**Synaptic membrane proteome of the male mouse striatum (rows 1–370 of 2961)**

Synaptic junction membranes were enriched from the striatum of 6-week-old male C57BL/6J mice. The method used hypotonic lysis and sucrose step-gradient ultracentrifugation, and each sample pooled tissue from several animals. Proteins were quantified by label-free data-independent mass spectrometry, with molar amounts estimated from the three most intense peptides.

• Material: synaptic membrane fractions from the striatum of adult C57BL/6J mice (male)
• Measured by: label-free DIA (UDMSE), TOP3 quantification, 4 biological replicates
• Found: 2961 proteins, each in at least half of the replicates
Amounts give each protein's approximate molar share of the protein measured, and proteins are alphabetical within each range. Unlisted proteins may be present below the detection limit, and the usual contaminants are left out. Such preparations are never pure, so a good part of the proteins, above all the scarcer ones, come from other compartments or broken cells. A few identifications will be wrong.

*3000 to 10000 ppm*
symbol	description	known_location
Atp1a3	Sodium/potassium-transporting ATPase subunit alpha-3	cell membrane
Atp5f1a	ATP synthase F(1) complex subunit alpha, mitochondrial	mitochondrion and cell membrane
Cox4i1	Cytochrome c oxidase subunit 4 isoform 1, mitochondrial	mitochondrion
Plp1	Myelin proteolipid protein	cell membrane and myelin membrane

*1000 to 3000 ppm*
symbol	protein	known_location
Abat	4-aminobutyrate aminotransferase, mitochondrial	mitochondrion
Acat1	Acetyl-CoA acetyltransferase, mitochondrial	mitochondrion
Aco2	Aconitate hydratase, mitochondrial	mitochondrion
Acta1	Actin, alpha skeletal muscle	cytoplasm and cytoskeleton
Actg1	Actin, cytoplasmic 2	cytoplasm and cytoskeleton
Actn1	Alpha-actinin-1	cytoplasm and cytoskeleton
Actr3	Actin-related protein 3	cytoplasm and cytoskeleton
Add1	Alpha-adducin	cytoplasm and cytoskeleton
Akap9	A-kinase anchor protein 9	Golgi and cytoplasm
Alcam	CD166 antigen	cell membrane and cell projection
Aldh5a1	Succinate-semialdehyde dehydrogenase, mitochondrial	mitochondrion
Aldoa	Fructose-bisphosphate aldolase A	cytoplasm and myofibril
Ank2	Ankyrin-2	cytoplasm and cytoskeleton
Anks1b	Ankyrin repeat and sterile alpha motif domain-containing protein 1B	cytoplasm and nucleus
Ap2m1	AP-2 complex subunit mu	cell membrane and membrane
Arf3	ADP-ribosylation factor 3	Golgi and cytoplasm
Arhgef33	Rho guanine nucleotide exchange factor 33	
Atp1a1	Sodium/potassium-transporting ATPase subunit alpha-1	cell membrane and basolateral cell membrane
Atp1a2	Sodium/potassium-transporting ATPase subunit alpha-2	membrane and cell membrane
Atp1b1	Sodium/potassium-transporting ATPase subunit beta-1	cell membrane and apical cell membrane
Atp1b2	Sodium/potassium-transporting ATPase subunit beta-2	cell membrane
Atp2a2	Sarcoplasmic/endoplasmic reticulum calcium ATPase 2	endoplasmic reticulum and sarcoplasmic reticulum membrane
Atp2b1	Plasma membrane calcium-transporting ATPase 1	cell membrane and basolateral cell membrane
Atp2b2	Plasma membrane calcium-transporting ATPase 2	cell membrane and apical cell membrane
Atp5f1b	ATP synthase F(1) complex catalytic subunit beta, mitochondrial	mitochondrion
Atp5f1c	ATP synthase F(1) complex subunit gamma, mitochondrial	mitochondrion
Atp5f1e	ATP synthase F(1) complex subunit epsilon, mitochondrial	mitochondrion
Atp5mf	ATP synthase F(0) complex subunit f, mitochondrial	mitochondrion
Atp5mg	ATP synthase F(0) complex subunit g, mitochondrial	mitochondrion
Atp5pb	ATP synthase peripheral stalk subunit b, mitochondrial	mitochondrion
Atp5pd	ATP synthase peripheral stalk subunit d, mitochondrial	mitochondrion
Atp5po	ATP synthase peripheral stalk subunit OSCP, mitochondrial	mitochondrion
Atp6v0a1	V-type proton ATPase 116 kDa subunit a 1	cytoplasmic vesicle and clathrin-coated vesicle membrane
Atp6v0d1	V-type proton ATPase subunit d 1	membrane and lysosome
Atp6v1a	V-type proton ATPase catalytic subunit A	cytoplasm and cytosol
Atp6v1b2	V-type proton ATPase subunit B, brain isoform	apical cell membrane and melanosome
Atp6v1d	V-type proton ATPase subunit D	membrane and cytoplasmic vesicle
Atp6v1e1	V-type proton ATPase subunit E 1	apical cell membrane and cytoplasmic vesicle
Atp6v1h	V-type proton ATPase subunit H	cytoplasmic vesicle and clathrin-coated vesicle membrane
Baiap2	BAR/IMD domain-containing adapter protein 2	cytoplasm and membrane
Basp1	Brain acid soluble protein 1	cell membrane and cell projection
Bcs1l	Mitochondrial chaperone BCS1	mitochondrion
Bdh1	D-beta-hydroxybutyrate dehydrogenase, mitochondrial	mitochondrion
Cadm2	Cell adhesion molecule 2	cell membrane and synapse
Camk2a	Calcium/calmodulin-dependent protein kinase type II subunit alpha	cytoplasm and synapse
Camk2b	Calcium/calmodulin-dependent protein kinase type II subunit beta	cytoplasm and cytoskeleton
Camk2d	Calcium/calmodulin-dependent protein kinase type II subunit delta	cell membrane and sarcolemma
Canx	Calnexin	endoplasmic reticulum and mitochondrion
Cd81	CD81 antigen	cell membrane and basolateral cell membrane
Cend1	Cell cycle exit and neuronal differentiation protein 1	membrane
Chd7	Chromodomain-helicase-DNA-binding protein 7	nucleus
Cisd1	CDGSH iron-sulfur domain-containing protein 1	mitochondrion
Ckb	Creatine kinase B-type	cytoplasm and cytosol
Ckmt1	Creatine kinase U-type, mitochondrial	mitochondrion
Cltc	Clathrin heavy chain 1	cytoplasmic vesicle membrane and membrane
Cnp	2',3'-cyclic-nucleotide 3'-phosphodiesterase	membrane and melanosome
Cntn1	Contactin-1	cell membrane
Cox6b1	Cytochrome c oxidase subunit 6B1	mitochondrion
Cox6c	Cytochrome c oxidase subunit 6C	mitochondrion
Cox7a2	Cytochrome c oxidase subunit 7A2, mitochondrial	mitochondrion
Cox7c	Cytochrome c oxidase subunit 7C, mitochondrial	mitochondrion
Crmp1	Dihydropyrimidinase-related protein 1	cytoplasm and cytoskeleton
Cs	Citrate synthase, mitochondrial	mitochondrion
Cyc1	Cytochrome c1, heme protein, mitochondrial	mitochondrion
Cycs	Cytochrome c, somatic	mitochondrion
Dlat	Dihydrolipoyllysine-residue acetyltransferase component of pyruvate dehydrogenase complex, mitochondrial	mitochondrion
Dld	Dihydrolipoyl dehydrogenase, mitochondrial	mitochondrion and nucleus
Dlg4	Disks large homolog 4	cell membrane and postsynaptic density
Dlst	Dihydrolipoyllysine-residue succinyltransferase component of 2-oxoglutarate dehydrogenase complex, mitochondrial	mitochondrion and nucleus
Dnah12	Dynein axonemal heavy chain 12	cytoplasm and cytoskeleton
Dnm1	Dynamin-1	cell membrane and membrane
Dpp6	A-type potassium channel modulatory protein DPP6	cell membrane
Dpysl2	Dihydropyrimidinase-related protein 2	cytoplasm and cytosol
Dynll1	Dynein light chain 1, cytoplasmic	cytoplasm and cytoskeleton
Dynll2	Dynein light chain 2, cytoplasmic	cytoplasm and cytoskeleton
Eef1a1	Elongation factor 1-alpha 1	cytoplasm and nucleus
Eef1a2	Elongation factor 1-alpha 2	endoplasmic reticulum
Eno1	Alpha-enolase	cytoplasm and cell membrane
Fh	Fumarate hydratase, mitochondrial	mitochondrion and cytoplasm
Fsip2	Fibrous sheath-interacting protein 2	
Gap43	Neuromodulin	cell membrane and cell projection
Gapdh	Glyceraldehyde-3-phosphate dehydrogenase	cytoplasm and cytosol
Gdap1	Ganglioside-induced differentiation-associated protein 1	mitochondrion and cytoplasm
Gdi1	Rab GDP dissociation inhibitor alpha	cytoplasm and Golgi
Gls	Glutaminase kidney isoform, mitochondrial	mitochondrion and cytoplasm
Glud1	Glutamate dehydrogenase 1, mitochondrial	mitochondrion and endoplasmic reticulum
Glul	Glutamine synthetase	cytoplasm and cytosol
Gnai1	Guanine nucleotide-binding protein G(i) subunit alpha-1	nucleus and cytoplasm
Gnao1	Guanine nucleotide-binding protein G(o) subunit alpha	cell membrane and membrane
Gnb1	Guanine nucleotide-binding protein G(I)/G(S)/G(T) subunit beta-1	
Gnb2	Guanine nucleotide-binding protein G(I)/G(S)/G(T) subunit beta-2	cytoplasm and perinuclear region
Gng2	Guanine nucleotide-binding protein G(I)/G(S)/G(O) subunit gamma-2	cell membrane
Gng3	Guanine nucleotide-binding protein G(I)/G(S)/G(O) subunit gamma-3	cell membrane
Gng7	Guanine nucleotide-binding protein G(I)/G(S)/G(O) subunit gamma-7	cell membrane
Got2	Aspartate aminotransferase, mitochondrial	mitochondrion and cell membrane
Gpd2	Glycerol-3-phosphate dehydrogenase, mitochondrial	mitochondrion
Gpi	Glucose-6-phosphate isomerase	cytoplasm and secreted
Gpm6a	Neuronal membrane glycoprotein M6-a	cell membrane and cell projection
Gpm6b	Neuronal membrane glycoprotein M6-b	membrane and cell membrane
Gria2	Glutamate receptor 2	cell membrane and postsynaptic cell membrane
H2ax	Histone H2AX	nucleus and chromosome
H2bc4	Histone H2B type 1-C/E/G	nucleus and chromosome
H3c2	Histone H3.2	nucleus and chromosome
H4c1	Histone H4	nucleus and chromosome
Hadha	Trifunctional enzyme subunit alpha, mitochondrial	mitochondrion
Hba	Hemoglobin subunit alpha	
Hbb-b1	Hemoglobin subunit beta-1	
Hepacam	Hepatic and glial cell adhesion molecule	cytoplasm and cell membrane
Hk1	Hexokinase-1	mitochondrion and cytoplasm
Hspa8	Heat shock cognate 71 kDa protein	cytoplasm and melanosome
Hspd1	60 kDa heat shock protein, mitochondrial	mitochondrion
Idh3a	Isocitrate dehydrogenase [NAD] subunit alpha, mitochondrial	mitochondrion
Idh3g	Isocitrate dehydrogenase [NAD] subunit gamma 1, mitochondrial	mitochondrion
Immt	MICOS complex subunit Mic60	mitochondrion
Ina	Alpha-internexin	
Ldhb	L-lactate dehydrogenase B chain	cytoplasm and mitochondrion
Letm1	Mitochondrial proton/calcium exchanger protein	mitochondrion
Lrpprc	Leucine-rich PPR motif-containing protein, mitochondrial	mitochondrion and nucleus
Lsamp	Limbic system-associated membrane protein	cell membrane
Map6	Microtubule-associated protein 6	cytoplasm and cytoskeleton
Mapt	Microtubule-associated protein tau	cytoplasm and cytosol
Mbp	Myelin basic protein	myelin membrane and cytoplasm
Mdh1	Malate dehydrogenase, cytoplasmic	cytoplasm and cytosol
Mdh2	Malate dehydrogenase, mitochondrial	mitochondrion
Mtch2	Mitochondrial carrier homolog 2	mitochondrion
Mtco2	Cytochrome c oxidase subunit 2	mitochondrion
Ncam1	Neural cell adhesion molecule 1	cell membrane
Ndufa10	NADH dehydrogenase [ubiquinone] 1 alpha subcomplex subunit 10, mitochondrial	mitochondrion
Ndufa12	NADH dehydrogenase [ubiquinone] 1 alpha subcomplex subunit 12	mitochondrion
Ndufa2	NADH dehydrogenase [ubiquinone] 1 alpha subcomplex subunit 2	mitochondrion
Ndufa4	Cytochrome c oxidase subunit NDUFA4	mitochondrion
Ndufa6	NADH dehydrogenase [ubiquinone] 1 alpha subcomplex subunit 6	mitochondrion
Ndufa7	NADH dehydrogenase [ubiquinone] 1 alpha subcomplex subunit 7	mitochondrion
Ndufa8	NADH dehydrogenase [ubiquinone] 1 alpha subcomplex subunit 8	mitochondrion
Ndufa9	NADH dehydrogenase [ubiquinone] 1 alpha subcomplex subunit 9, mitochondrial	mitochondrion
Ndufb10	NADH dehydrogenase [ubiquinone] 1 beta subcomplex subunit 10	mitochondrion
Ndufb11	NADH dehydrogenase [ubiquinone] 1 beta subcomplex subunit 11, mitochondrial	mitochondrion
Ndufb4	NADH dehydrogenase [ubiquinone] 1 beta subcomplex subunit 4	mitochondrion
Ndufb8	NADH dehydrogenase [ubiquinone] 1 beta subcomplex subunit 8, mitochondrial	mitochondrion
Ndufb9	NADH dehydrogenase [ubiquinone] 1 beta subcomplex subunit 9	mitochondrion
Ndufc2	NADH dehydrogenase [ubiquinone] 1 subunit C2	mitochondrion
Ndufs1	NADH-ubiquinone oxidoreductase 75 kDa subunit, mitochondrial	mitochondrion
Ndufs2	NADH dehydrogenase [ubiquinone] iron-sulfur protein 2, mitochondrial	mitochondrion
Ndufs3	NADH dehydrogenase [ubiquinone] iron-sulfur protein 3, mitochondrial	mitochondrion
Ndufs5	NADH dehydrogenase [ubiquinone] iron-sulfur protein 5	mitochondrion
Ndufv1	NADH dehydrogenase [ubiquinone] flavoprotein 1, mitochondrial	mitochondrion
Nefl	Neurofilament light polypeptide	cell projection and axon
Nefm	Neurofilament medium polypeptide	cytoplasm and cytoskeleton
Negr1	Neuronal growth regulator 1	cell membrane
Nfasc	Neurofascin	cell membrane
Nipsnap1	Protein NipSnap homolog 1	mitochondrion
Nptn	Neuroplastin	cell membrane and postsynaptic density
Nsf	Vesicle-fusing ATPase	cytoplasm
Ntm	Neurotrimin	cell membrane
Ogdh	2-oxoglutarate dehydrogenase complex component E1	mitochondrion and nucleus
Opa1	Dynamin-like GTPase OPA1, mitochondrial	mitochondrion
Oxct1	Succinyl-CoA:3-ketoacid coenzyme A transferase 1, mitochondrial	mitochondrion
Pdha1	Pyruvate dehydrogenase E1 component subunit alpha, somatic form, mitochondrial	mitochondrion
Pdhb	Pyruvate dehydrogenase E1 component subunit beta, mitochondrial	mitochondrion
Pfkm	ATP-dependent 6-phosphofructokinase, muscle type	cytoplasm and cell projection
Pfkp	ATP-dependent 6-phosphofructokinase, platelet type	cytoplasm
Pgam1	Phosphoglycerate mutase 1	
Pgk1	Phosphoglycerate kinase 1	cytoplasm and cytosol
Phb1	Prohibitin 1	mitochondrion and nucleus
Phb2	Prohibitin-2	mitochondrion and cytoplasm
Pi4ka	Phosphatidylinositol 4-kinase alpha	cytoplasm and cell membrane
Pkm	Pyruvate kinase PKM	cytoplasm and nucleus
Plec	Plectin	cytoplasm and cytoskeleton
Polr2a	DNA-directed RNA polymerase II subunit RPB1	nucleus and cytoplasm
Ppia	Peptidyl-prolyl cis-trans isomerase A	cytoplasm and secreted
Ppp2r1a	Serine/threonine-protein phosphatase 2A 65 kDa regulatory subunit A alpha isoform	cytoplasm and nucleus
Ppp3ca	Protein phosphatase 3 catalytic subunit alpha	cytoplasm and cell membrane
Prdx5	Peroxiredoxin-5, mitochondrial	mitochondrion and cytoplasm
Prkcg	Protein kinase C gamma type	cytoplasm and perinuclear region
Qdpr	Dihydropteridine reductase	
Rab1a	Ras-related protein Rab-1A	Golgi and endoplasmic reticulum
Rab3a	Ras-related protein Rab-3A	cytoplasm and cytosol
Rab7a	Ras-related protein Rab-7a	cytoplasmic vesicle and phagosome membrane
Rac1	Ras-related C3 botulinum toxin substrate 1	cell membrane and melanosome
Rhob	Rho-related GTP-binding protein RhoB	late endosome membrane and cell membrane
Rtn1	Reticulon-1	endoplasmic reticulum and Golgi
Sccpdh	Saccharopine dehydrogenase-like oxidoreductase	
Sdha	Succinate dehydrogenase [ubiquinone] flavoprotein subunit, mitochondrial	mitochondrion
Sdhb	Succinate dehydrogenase [ubiquinone] iron-sulfur subunit, mitochondrial	mitochondrion
Septin5	Septin-5	cytoplasm and cytoskeleton
Septin7	Septin-7	cytoplasm and chromosome
Sfxn1	Sideroflexin-1	mitochondrion
Sfxn3	Sideroflexin-3	mitochondrion
Sirpa	Tyrosine-protein phosphatase non-receptor type substrate 1	membrane
Slc12a5	Solute carrier family 12 member 5	cell membrane and cell projection
Slc1a2	Excitatory amino acid transporter 2	cell membrane
Slc1a3	Excitatory amino acid transporter 1	cell membrane
Slc25a11	Mitochondrial 2-oxoglutarate/malate carrier protein	mitochondrion
Slc25a12	Electrogenic aspartate/glutamate antiporter SLC25A12, mitochondrial	mitochondrion
Slc25a22	Mitochondrial glutamate carrier 1	mitochondrion
Slc25a3	Solute carrier family 25 member 3	mitochondrion
Slc25a4	ADP/ATP translocase 1	mitochondrion and membrane
Slc25a5	ADP/ATP translocase 2	mitochondrion and membrane
Slc3a2	Amino acid transporter heavy chain SLC3A2	apical cell membrane and cell membrane
Smpd3	Sphingomyelin phosphodiesterase 3	Golgi and cell membrane
Snap25	Synaptosomal-associated protein 25	cytoplasm and perinuclear region
Sod2	Superoxide dismutase [Mn], mitochondrial	mitochondrion
Sptan1	Spectrin alpha chain, non-erythrocytic 1	cytoplasm and cytoskeleton
Sptbn1	Spectrin beta chain, non-erythrocytic 1	cytoplasm and cytoskeleton
Srcin1	SRC kinase signaling inhibitor 1	cytoplasm and cytoskeleton
Stx1a	Syntaxin-1A	cytoplasmic vesicle and secretory vesicle
Stx1b	Syntaxin-1B	membrane
Stxbp1	Syntaxin-binding protein 1	cytoplasm and cytosol
Sucla2	Succinate--CoA ligase [ADP-forming] subunit beta, mitochondrial	mitochondrion
Sv2a	Synaptic vesicle glycoprotein 2A	presynapse and cytoplasmic vesicle
Syn1	Synapsin-1	synapse and Golgi
Syn2	Synapsin-2	synapse
Syngap1	Ras/Rap GTPase-activating protein SynGAP	membrane and synapse
Syngr1	Synaptogyrin-1	cytoplasmic vesicle and secretory vesicle
Synpo	Synaptopodin	cytoplasm and cytoskeleton
Syt1	Synaptotagmin-1	cytoplasmic vesicle and secretory vesicle membrane
Sytl2	Synaptotagmin-like protein 2	melanosome membrane and cell membrane
Tasor2	Protein TASOR 2	
Thy1	Thy-1 membrane glycoprotein	cell membrane
Tnr	Tenascin-R	secreted and extracellular space
Tomm70	Mitochondrial import receptor subunit TOM70	mitochondrion
Tpi1	Triosephosphate isomerase	cytoplasm
Tppp	Tubulin polymerization-promoting protein	Golgi and cytoplasm
Tuba1a	Tubulin alpha-1A chain	cytoplasm and cytoskeleton
Tuba4a	Tubulin alpha-4A chain	cytoplasm and cytoskeleton
Tubb2a	Tubulin beta-2A chain	cytoplasm and cytoskeleton
Tubb2b	Tubulin beta-2B chain	cytoplasm and cytoskeleton
Tubb3	Tubulin beta-3 chain	cytoplasm and cytoskeleton
Tubb4a	Tubulin beta-4A chain	cytoplasm and cytoskeleton
Tubb5	Tubulin beta-5 chain	cytoplasm and cytoskeleton
Tubgcp2	Gamma-tubulin complex component 2	cytoplasm and cytoskeleton
Tufm	Elongation factor Tu, mitochondrial	mitochondrion
Uqcrc1	Cytochrome b-c1 complex subunit 1, mitochondrial	mitochondrion
Uqcrc2	Cytochrome b-c1 complex subunit 2, mitochondrial	mitochondrion
Uqcrfs1	Cytochrome b-c1 complex subunit Rieske, mitochondrial	mitochondrion
Uqcrq	Cytochrome b-c1 complex subunit 8	mitochondrion
Vdac1	Non-selective voltage-gated ion channel VDAC1	mitochondrion and cell membrane
Vdac2	Non-selective voltage-gated ion channel VDAC2	mitochondrion and membrane
Vdac3	Non-selective voltage-gated ion channel VDAC3	mitochondrion and membrane
Wiz	Protein Wiz	nucleus
Xirp2	Xin actin-binding repeat-containing protein 2	cell junction
Ywhae	14-3-3 protein epsilon	nucleus and cytoplasm
Ywhaz	14-3-3 protein zeta/delta	cytoplasm and melanosome
Zc3h13	Zinc finger CCCH domain-containing protein 13	nucleus and nucleoplasm
Zfhx4	Zinc finger homeobox protein 4	nucleus
Zzef1	Zinc finger ZZ-type and EF-hand domain-containing protein 1	

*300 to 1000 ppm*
gene	protein_name	known_location
Abcb8	Mitochondrial potassium channel ATP-binding subunit	mitochondrion
Acsl6	Long-chain-fatty-acid--CoA ligase 6	mitochondrion and peroxisome
Actb	Actin, cytoplasmic 1	cytoplasm and cytoskeleton
Actn2	Alpha-actinin-2	cytoplasm and myofibril
Adam22	Disintegrin and metalloproteinase domain-containing protein 22	cell membrane and cell projection
Adcy5	Adenylate cyclase type 5	cell membrane and cell projection
Add2	Beta-adducin	cytoplasm and cytoskeleton
Ahcyl1	S-adenosylhomocysteine hydrolase-like protein 1	endoplasmic reticulum and cytoplasm
Aldh2	Aldehyde dehydrogenase, mitochondrial	mitochondrion
Aldoc	Fructose-bisphosphate aldolase C	
Ap2a1	AP-2 complex subunit alpha-1	cell membrane and membrane
Ap2a2	AP-2 complex subunit alpha-2	cell membrane and membrane
Ap2b1	AP-2 complex subunit beta	cell membrane and membrane
Arpc1a	Actin-related protein 2/3 complex subunit 1A	cytoplasm and cytoskeleton
Atp2b4	Plasma membrane calcium-transporting ATPase 4	membrane and cell projection
Atp4a	Potassium-transporting ATPase alpha chain 1	apical cell membrane
Atp5me	ATP synthase F(0) complex subunit e, mitochondrial	mitochondrion
Atp6v1c1	V-type proton ATPase subunit C 1	cytoplasmic vesicle and secretory vesicle
Bsn	Protein bassoon	cytoplasm and presynaptic active zone
Cacng8	Voltage-dependent calcium channel gamma-8 subunit	cell membrane and postsynaptic density membrane
Cadm1	Cell adhesion molecule 1	cell membrane and synaptic cell membrane
Calm1	Calmodulin-1	cytoplasm and cytoskeleton
Camk2g	Calcium/calmodulin-dependent protein kinase type II subunit gamma	sarcoplasmic reticulum membrane
Camkv	CaM kinase-like vesicle-associated protein	cell membrane and cytoplasmic vesicle membrane
Cd200	OX-2 membrane glycoprotein	cell membrane
Cdc42	Cell division control protein 42 homolog	cell membrane and midbody
Cfap54	Cilia- and flagella-associated protein 54	cytoplasm and cytoskeleton
Cfl1	Cofilin-1	nucleus and cytoplasm
Chchd3	MICOS complex subunit Mic19	mitochondrion and cytoplasm
Chchd6	MICOS complex subunit Mic25	mitochondrion
Cox5b	Cytochrome c oxidase subunit 5B, mitochondrial	mitochondrion
Crocc	Rootletin	cytoplasm and cytoskeleton
Ctnna2	Catenin alpha-2	cell membrane and cytoplasm
Ctnnb1	Catenin beta-1	cytoplasm and nucleus
Ddx6	Probable ATP-dependent RNA helicase DDX6	cytoplasm and p-body
Dlg2	Disks large homolog 2	cell membrane and postsynaptic density
Dnah8	Dynein axonemal heavy chain 8	cytoplasm and cytoskeleton
Dnajc5	DnaJ homolog subfamily C member 5	cytoplasm and cytosol
Dpysl5	Dihydropyrimidinase-related protein 5	cytoplasm
Dst	Dystonin	cytoplasm and cytoskeleton
Dync1h1	Cytoplasmic dynein 1 heavy chain 1	cytoplasm and cytoskeleton
Dysf	Dysferlin	cell membrane and sarcolemma
Eef2	Elongation factor 2	cytoplasm and nucleus
Fhad1	Forkhead-associated domain-containing protein 1	cell projection and cilium
Fkbp8	Peptidyl-prolyl cis-trans isomerase FKBP8	mitochondrion
Gnai2	Guanine nucleotide-binding protein G(i) subunit alpha-2	cytoplasm and cytoskeleton
Gnal	Guanine nucleotide-binding protein G(olf) subunit alpha	cell membrane
Gnaq	Guanine nucleotide-binding protein G(q) subunit alpha	cell membrane and Golgi
Gnaz	Guanine nucleotide-binding protein G(z) subunit alpha	membrane
Got1	Aspartate aminotransferase, cytoplasmic	cytoplasm
Gria1	Glutamate receptor 1	cell membrane and endoplasmic reticulum
Gstp1	Glutathione S-transferase P 1	cytoplasm and mitochondrion
Helz	Probable helicase with zinc finger domain	nucleus
Hnrnpa2b1	Heterogeneous nuclear ribonucleoproteins A2/B1	nucleus and nucleoplasm
Hras	GTPase HRas	cell membrane and Golgi
Hsp90ab1	Heat shock protein HSP 90-beta	cytoplasm and melanosome
Hspa12a	Heat shock 70 kDa protein 12A	cytoplasm and nucleus
Hspa9	Stress-70 protein, mitochondrial	mitochondrion and nucleus
Igsf8	Immunoglobulin superfamily member 8	cell membrane
Iqsec1	IQ motif and SEC7 domain-containing protein 1	cytoplasm and nucleus
Itpr3	Inositol 1,4,5-trisphosphate-gated calcium channel ITPR3	endoplasmic reticulum and cytoplasmic vesicle
Lama2	Laminin subunit alpha-2	secreted and extracellular space
Llgl1	Lethal(2) giant larvae protein homolog 1	early endosome membrane and Golgi
Ly6h	Lymphocyte antigen 6H	cell membrane
Macf1	Microtubule-actin cross-linking factor 1, isoforms 1/2/3/4	cytoplasm and cytoskeleton
Maoa	Amine oxidase [flavin-containing] A	mitochondrion
Map1b	Microtubule-associated protein 1B	cytoplasm and cytoskeleton
Map2	Microtubule-associated protein 2	cytoplasm and cytoskeleton
Map4	Microtubule-associated protein 4	cytoplasm and cytoskeleton
Mog	Myelin-oligodendrocyte glycoprotein	membrane
Mtarc2	Mitochondrial amidoxime reducing component 2	mitochondrion and peroxisome
Mtnd4	NADH-ubiquinone oxidoreductase chain 4	mitochondrion
Mycbp2	E3 ubiquitin-protein ligase MYCBP2	nucleus and cell projection
Napb	Beta-soluble NSF attachment protein	membrane
Nckap1	Nck-associated protein 1	cell membrane and cell projection
Ndufa13	NADH dehydrogenase [ubiquinone] 1 alpha subcomplex subunit 13	mitochondrion and nucleus
Ndufb5	NADH dehydrogenase [ubiquinone] 1 beta subcomplex subunit 5, mitochondrial	mitochondrion
Ndufb6	NADH dehydrogenase [ubiquinone] 1 beta subcomplex subunit 6	mitochondrion
Ndufs4	NADH dehydrogenase [ubiquinone] iron-sulfur protein 4, mitochondrial	mitochondrion
Ndufs8	NADH dehydrogenase [ubiquinone] iron-sulfur protein 8, mitochondrial	mitochondrion
Nin	Ninein	cytoplasm and cytoskeleton
Pc	Pyruvate carboxylase, mitochondrial	mitochondrion
Pde10a	cAMP and cAMP-inhibited cGMP 3',5'-cyclic phosphodiesterase 10A	cytoplasm and cytosol
Ppp2r2a	Serine/threonine-protein phosphatase 2A 55 kDa regulatory subunit B alpha isoform	
Prdx3	Thioredoxin-dependent peroxide reductase, mitochondrial	mitochondrion and cytoplasm
Prkca	Protein kinase C alpha type	cytoplasm and cell membrane
Prkcb	Protein kinase C beta type	cytoplasm and nucleus
Prrt2	Proline-rich transmembrane protein 2	cell membrane and presynaptic cell membrane
Rab10	Ras-related protein Rab-10	cytoplasmic vesicle membrane and Golgi
Rab14	Ras-related protein Rab-14	recycling endosome and early endosome membrane
Rab1b	Ras-related protein Rab-1B	cytoplasm and membrane
Rab2a	Ras-related protein Rab-2A	endoplasmic reticulum and melanosome
Rabgap1	Rab GTPase-activating protein 1	cytoplasm and cytosol
Rala	Ras-related protein Ral-A	cell membrane and cleavage furrow
Rims2	Regulating synaptic membrane exocytosis protein 2	synapse and synaptosome
Rogdi	Protein rogdi homolog	nucleus and presynapse
Rpl12	Large ribosomal subunit protein uL11	cytoplasm
Rplp0	Large ribosomal subunit protein uL10	nucleus and cytoplasm
Sacs	Sacsin	cytoplasm
Scamp1	Secretory carrier-associated membrane protein 1	Golgi and recycling endosome membrane
Scn2b	Sodium channel regulatory subunit beta-2	cell membrane and cell projection
Septin11	Septin-11	cytoplasm and cytoskeleton
Septin3	Neuronal-specific septin-3	cytoplasm and cytoskeleton
Septin6	Septin-6	cytoplasm and cytoskeleton
Septin8	Septin-8	cytoplasm and cytoskeleton
Sfxn5	Sideroflexin-5	mitochondrion
Sh3gl2	Endophilin-A1	cytoplasm and membrane
Sirt2	NAD-dependent protein deacetylase sirtuin-2	nucleus and cytoplasm
Slc2a3	Solute carrier family 2, facilitated glucose transporter member 3	cell membrane and perikaryon
Slc4a4	Electrogenic sodium bicarbonate cotransporter 1	basolateral cell membrane and cell membrane
Snap91	Clathrin coat assembly protein AP180	cell membrane and membrane
Syne1	Nesprin-1	nucleus and cytoplasm
Syngr3	Synaptogyrin-3	cytoplasmic vesicle and secretory vesicle
Tenm4	Teneurin-4	cell membrane and cell projection
Tkt	Transketolase	
Tomm20	Mitochondrial import receptor subunit TOM20 homolog	mitochondrion
Tomm22	Mitochondrial import receptor subunit TOM22 homolog	mitochondrion
Tomm40	Mitochondrial import receptor subunit TOM40 homolog	mitochondrion
Trim9	E3 ubiquitin-protein ligase TRIM9	cytoplasm and cell projection
Vsnl1	Visinin-like protein 1	

Mitochondrial proteins dominate the top, including cytochrome c oxidase, ATP synthase, the mitochondrial carriers and TOM70. This fits the strong mitochondrial signature reported for striatal synaptic preparations. Synaptic proteins such as Stxbp1, synaptotagmin-1, dynamin-1, synapsins and CaMKII are also highly ranked. However, myelin proteolipid protein ranks third, above all of these, so the fraction carries substantial co-sedimenting myelin.